**MKP11.4 (Endoplasmic reticulum transmembrane protein), Arabidopsis thaliana**

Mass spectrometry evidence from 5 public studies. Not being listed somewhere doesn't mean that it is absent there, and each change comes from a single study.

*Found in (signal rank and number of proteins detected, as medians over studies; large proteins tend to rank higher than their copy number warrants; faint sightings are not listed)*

  seed: #320 of 7800 (1 study)
  whole plant: #5700 of 10000 (1 study)

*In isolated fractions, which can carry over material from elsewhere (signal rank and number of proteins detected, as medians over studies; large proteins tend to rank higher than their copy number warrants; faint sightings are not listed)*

  seed, polysomes: #520 of 5300 (1 study)
  seed, monosomes: #900 of 6300 (1 study)
  inflorescence, nuclei-enriched extract: #830 of 3200 (1 study)

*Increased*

  Cvi-0 vs Col-0, imbibed seeds, monosomal fraction [seeds of Arabidopsis thaliana accession Cvi-0 vs seeds of Arabidopsis thaliana accession Col-0]: 2.8-fold (n=3)
  lincomycin vs untreated, in Col-0 [6-day-old Arabidopsis thaliana Col-0 seedlings]: 2.6-fold (n=3)
  lincomycin vs untreated, in gun1-102 mutant [6-day-old Arabidopsis thaliana gun1-102 mutant seedlings]: 2.7-fold (n=3)

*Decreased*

  imbibed (48 h) vs after-ripened seeds, monosomal fraction [seeds of Arabidopsis thaliana accession Col-0]: 3.7-fold (n=3)
  imbibed (48 h) vs after-ripened seeds, monosomal fraction [seeds of Arabidopsis thaliana accession Cvi-0]: 3.4-fold (n=3)